# Modified nucleosides in mRNA-enriched RNA of Thermococcus sp. AM4

To focus on messenger RNA, total RNA from Thermococcus sp. AM4 was split into large and small fractions. The large fraction was then depleted of rRNA by hybridizing species-specific DNA probes and digesting the RNA:DNA hybrids with RNase H. The remaining mRNA-enriched RNA was digested to nucleosides and profiled by targeted LC-MS/MS.

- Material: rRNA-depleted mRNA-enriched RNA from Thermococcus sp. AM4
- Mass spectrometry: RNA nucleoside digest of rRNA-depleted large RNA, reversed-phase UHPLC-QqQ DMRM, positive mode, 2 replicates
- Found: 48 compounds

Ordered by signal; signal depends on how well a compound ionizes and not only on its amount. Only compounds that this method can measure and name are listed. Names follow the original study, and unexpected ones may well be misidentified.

- Adenosine
- Cytidine
- Guanosine
- N6,N6-Dimethyladenosine
- 2'-O-Methylcytidine
- 1-Methyladenosine
- N4-Acetylcytidine
- N4-Methylcytidine
- 5-Methylcytidine
- N6-Isopentenyladenosine
- 2'-O-Methylguanosine
- 7-Methylguanosine
- N2,7-Dimethylguanosine
- N6,2'-O-Dimethyladenosine
- N6-Methyladenosine
- 8-Methyladenosine
- 1-Methylinosine
- 2'-O-Methyladenosine
- 1-Methylguanosine
- N4,N4-Dimethylcytidine
- N2,N2-Dimethylguanosine
- 2-Thiocytidine
- 2'-O-Methyluridine
- N6-Threonylcarbamoyladenosine
- N2-Methylguanosine
- Dihydrouridine
- Inosine
- Pseudouridine
- N6-Formyladenosine
- 5-Methyl-2-thiouridine
- 2-Methyladenosine
- 4-Thiouridine
- 1-Methylpseudouridine
- 5,2'-O-Dimethylcytidine
- 5-Carboxymethylaminomethyluridine
- 2'-O-Methylinosine
- 2,8-Dimethyladenosine
- N4-Acetyl-2'-O-methylcytidine
- 3-Methyluridine
- 2-Thio-2'-O-methyluridine
- 5-Hydroxymethylcytidine
- N4,2'-O-Dimethylcytidine
- 5-Hydroxyuridine
- 5-Methylaminomethyl-2-thiouridine
- N4,N4,2'-O-Trimethylcytidine
- 3,2'-O-Dimethyluridine
- 5-Methyldihydrouridine
- 1,2'-O-Dimethyladenosine

Compared with total RNA, abundant rRNA and tRNA marks such as 1-methyladenosine and N4-acetylcytidine fall well below adenosine, cytidine and guanosine. Depletion is never complete, so some of the signal likely comes from residual rRNA and tRNA. 7-Methylguanosine, N6-methyladenosine and N6-isopentenyladenosine are detected, but at low levels the contribution of carryover or reagents cannot be excluded. Ranks reflect ionization response as well as abundance.